## Rattus norvegicus Bile salt export pump (Abcb11)

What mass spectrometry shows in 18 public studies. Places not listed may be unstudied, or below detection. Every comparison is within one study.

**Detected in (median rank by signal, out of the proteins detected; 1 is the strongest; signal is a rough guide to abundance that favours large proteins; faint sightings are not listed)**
  liver: #970 of 3000 (14 studies, middle half 730 to 1200)
  primary hepatocytes: #1300 of 2200 (1 study)
  cultured neuronal cells: #3200 of 6300 (1 study)
  glomerulus: #3900 of 6200 (1 study)

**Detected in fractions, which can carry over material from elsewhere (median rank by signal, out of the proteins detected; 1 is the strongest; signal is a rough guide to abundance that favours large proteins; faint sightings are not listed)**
  liver, microsomes: #1200 of 5400 (1 study)

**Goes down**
  liver of adult female Wistar rats; pregnancy (day 18 of gestation) vs non-pregnant: 1.5× (n=7)

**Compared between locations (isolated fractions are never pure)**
  Rattus norvegicus; brain vs liver: quantified only in liver (n=3)
  Rattus norvegicus; kidney vs liver: quantified only in liver (n=3)
  Rattus norvegicus; testis vs liver: quantified only in liver (n=3)